**Gallus gallus FADS2 – Delta-6 fatty acid desaturase**

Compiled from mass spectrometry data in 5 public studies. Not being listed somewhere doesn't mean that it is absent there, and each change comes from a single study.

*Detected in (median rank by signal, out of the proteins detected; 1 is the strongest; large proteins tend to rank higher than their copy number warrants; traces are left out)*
- liver	rank 660 of 5300 (1 study)
- chondrogenic micromass culture	rank 2000 of 5900 (1 study)
- brain	rank 3200 of 6300 (1 study)
- midbrain	rank 3700 of 5800 (1 study)

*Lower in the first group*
- day 15 vs day 1 of chondrogenic culture [chondrogenic micromass cultures from chicken embryonic limb bud chondroprogenitor cells]: quantified only in Day 1 (n=3)
- day 6 vs day 1 of chondrogenic culture [chondrogenic micromass cultures from chicken embryonic limb bud chondroprogenitor cells]: 2.5x (n=3)

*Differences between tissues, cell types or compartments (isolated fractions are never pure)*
- migrasomes (collagen) vs cell body [Gallus gallus embryo cells]: 2.4x higher (n=3)